Drosophila melanogaster Hsp83 (Heat shock protein 83)

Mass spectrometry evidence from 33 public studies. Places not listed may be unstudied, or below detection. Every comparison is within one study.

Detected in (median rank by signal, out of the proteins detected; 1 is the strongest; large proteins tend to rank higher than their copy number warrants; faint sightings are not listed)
* testis  #2 of 5700 (1 study)
* preblastoderm embryo extract  #2 of 2500 (1 study)
* S2R+ cells  #3 of 4200 (1 study)
* S2 cells  #3 of 1400 (1 study)
* embryo  #5 of 1600 (1 study)
* S2 cells (Drosophila melanogaster with Cricket paralysis virus)  #6 of 750 (2 studies, 3 to 9)
* prepupa  #43 of 6900 (1 study)
* larva  #48 of 5100 (2 studies, 45 to 50)
* midgut  #29 of 1400 (3 studies, 23 to 30)
* trachea  #29 of 700 (1 study)
* flight muscle  #62 of 2200 (1 study)
* head  #90 of 4600 (4 studies, 14 to 160)
* whole body  #78 of 2500 (4 studies, 18 to 150)
* male accessory gland  #150 of 1500 (1 study)
* female reproductive tract  #260 of 1700 (1 study)

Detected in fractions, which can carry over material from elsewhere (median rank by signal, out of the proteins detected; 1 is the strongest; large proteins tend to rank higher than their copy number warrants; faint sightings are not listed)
* L2-4 cells, membranes  #2 of 3900 (1 study)
* L2-4 cells, cytoplasm  #2 of 3300 (1 study)
* L2-4 cells, soluble nuclear extract  #4 of 3800 (1 study)
* S2 cells, lipid droplets  #5 of 4100 (1 study)
* L2-4 cells, chromatin  #13 of 3400 (1 study)
* brain, mitochondria  #26 of 2000 (1 study)
* ovarian somatic cells, chromatin  #21 of 690 (1 study)
* L2-4 cells, final pellet  #66 of 3300 (1 study)
* embryo, nuclear matrix  #50 of 1300 (1 study)
* Kc167 cells, nucleus  #90 of 3600 (1 study)
* embryo, nucleus  #290 of 3600 (1 study)

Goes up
* salm knockdown vs wild type — indirect flight muscles of adult Drosophila melanogaster — 1.6× (n=2)

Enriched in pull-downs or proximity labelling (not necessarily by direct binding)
* FLAG-HA-dSetDB1 pull-down vs control pull-down — anti-FLAG pull-downs from nuclear extracts of Drosophila melanogaster early embryos — 3.2× (n=3)
* catalytic-dead FLAG-HA-dSetDB1 pull-down vs control pull-down — anti-FLAG pull-downs from nuclear extracts of Drosophila melanogaster early embryos — 4.8× (n=3)
* Golgi Mgat2-TurboID vs cytosolic V5-TurboID labeling — NeutrAvidin pull-downs of biotinylated proteins from fat body of Drosophila melanogaster larvae 6 h after wing imaginal disc ablation — 9× (n=3)
* ER BirA*G3-ER vs cytosolic V5-TurboID labeling — NeutrAvidin pull-downs of biotinylated proteins from fat body of Drosophila melanogaster larvae 6 h after wing imaginal disc ablation — 4.3× (n=3)
* Golgi Mgat2-TurboID vs lacZ without TurboID — NeutrAvidin pull-downs of biotinylated proteins from fat body of Drosophila melanogaster larvae 6 h after wing imaginal disc ablation — 2.9× (n=3)
* Golgi Mgat2-TurboID vs cytosolic V5-TurboID labeling — NeutrAvidin pull-downs of biotinylated proteins from fat body of Drosophila melanogaster larvae 0 h after wing imaginal disc ablation — 7.1× (n=3); this study has 2 more such comparisons
* Myc::Ecd wild-type pull-down vs mock — anti-Myc immunoprecipitates from Drosophila melanogaster S2 cells — 3.1× (n=4)
* Myc::Ecd del34 pull-down vs mock — anti-Myc immunoprecipitates from Drosophila melanogaster S2 cells — 4.4× (n=4)
* FLAG-dIntS13 wild-type pull-down vs naive cells pull-down — anti-FLAG pull-downs from nuclear extracts of Drosophila S2 cells — 3.9× (n=3)

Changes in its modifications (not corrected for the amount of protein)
* K190 SUMOylation (diGly remnant on lysine) (P02828): 6xHis-SUMO-TR pull-down vs wild-type control pull-down — ovaries of adult Drosophila melanogaster, Ni-affinity purified and K-GG enriched — quantified only in His-SUMO (n=3)
* K428 SUMOylation (diGly remnant on lysine) (P02828): 6xHis-SUMO-TR pull-down vs wild-type control pull-down — ovaries of adult Drosophila melanogaster, Ni-affinity purified and K-GG enriched — quantified only in His-SUMO (n=3)